TG 16:0_18:1_22:5

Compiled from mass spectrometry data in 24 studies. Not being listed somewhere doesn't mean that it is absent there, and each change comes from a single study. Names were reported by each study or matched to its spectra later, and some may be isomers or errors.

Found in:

liver (Mus musculus); 3 studies
blood plasma (Homo sapiens); 2 studies
blood serum (Mus musculus); 2 studies
basal ganglia (Mus musculus); 2 studies
cerebellum (Mus musculus); 2 studies
cerebral cortex (Mus musculus); 2 studies
hippocampus (Mus musculus); 2 studies
hypothalamus (Mus musculus); 2 studies
medulla (Mus musculus); 2 studies
midbrain (Mus musculus); 2 studies
olfactory bulb (Mus musculus); 2 studies
pons (Mus musculus); 2 studies
thalamus (Mus musculus); 2 studies
Angus cells (Canis lupus familiaris); 1 study
CML6M cells (Canis lupus familiaris); 1 study
CMT12 cells (Canis lupus familiaris); 1 study
CMT27 cells (Canis lupus familiaris); 1 study
Den-HSA cells (Canis lupus familiaris); 1 study
Moresco cells (Canis lupus familiaris); 1 study
Nike cells (Canis lupus familiaris); 1 study
OSA8 cells (Canis lupus familiaris); 1 study
HEK293 cells (Homo sapiens); 1 study
bone (Homo sapiens); 1 study
A375 cells (Homo sapiens); 1 study
U2OS cells (Homo sapiens); 1 study
Hep3B cells (Homo sapiens); 1 study
adipocyte spheroids (Homo sapiens); 1 study
eye (Mus musculus); 1 study
skeletal muscle (Mus musculus); 1 study
small intestine (Mus musculus); 1 study
testis (Mus musculus); 1 study
blood plasma (Mus musculus); 1 study
retina (Mus musculus); 1 study
ear skin (Mus musculus); 1 study
lung (Mus musculus); 1 study
lung (Mus musculus with Mycobacterium tuberculosis); 1 study
heart (Mus musculus); 1 study
CD8+ T cells (Mus musculus); 1 study
bone marrow-derived macrophages (Mus musculus); 1 study

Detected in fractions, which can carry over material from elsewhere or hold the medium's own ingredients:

heart, mitochondria (Mus musculus); 1 study
skeletal muscle, mitochondria (Mus musculus); 1 study

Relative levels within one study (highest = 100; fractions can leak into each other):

Mus musculus: medulla 100, hypothalamus 92, midbrain 74, olfactory bulb 72, down to cerebral cortex 35

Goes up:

diabetic kidney disease vs healthy control [blood plasma of adult human donors]: 1.7× (n=15)
high-fat diet vs chow diet, both with plain water [serum of adult male C57BL/6 mice]: 1.5× (n=11)
LPS plus IFNγ vs untreated [bone marrow-derived macrophages from mice]: 6.8× (n=4)
mFOLFIRINOX for 24 h vs vehicle [human MiaPaCa-2 pancreatic cancer cells]: 4.7× (n=3)
dimerizer (8 h) vs untreated [human U2OS osteosarcoma cells expressing Dmr-PERK]: 1.9× (n=3)
dimerizer (24 h) vs untreated [human U2OS osteosarcoma cells expressing Dmr-PERK]: 3.4× (n=3)

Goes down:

Spade vs wild type at 8 weeks [ear skin of mice at 8 weeks of age]: 1.8× (n=4)
Spade vs wild type at 10 weeks [ear skin of mice at 10 weeks of age]: 3.1× (n=3)
Fads2 knockout vs wild type [liver of 8-10 week old male C57BL/6J mice]: 2× (n=3)

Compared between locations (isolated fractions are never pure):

hippocampus vs cerebral cortex [brain regions of 92-week-old wild-type C57BL/6N mice]: 2× higher (n=16)
olfactory bulb vs cerebral cortex [brain regions of 92-week-old wild-type C57BL/6N mice]: 1.8× higher (n=15)